Title: Felis catus Mitochondrial fission factor (MFF) [A0A5F5XSR9]

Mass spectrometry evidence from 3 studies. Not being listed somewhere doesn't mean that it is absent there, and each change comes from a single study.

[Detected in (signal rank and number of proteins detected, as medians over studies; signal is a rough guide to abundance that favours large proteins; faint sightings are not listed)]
  connective tissue  no. 140 of 1800 (1 study)
  oocytes  no. 600 of 3200 (1 study)
  skeletal muscle  no. 1200 of 2100 (1 study)
  renal cortex  no. 1800 of 2600 (1 study)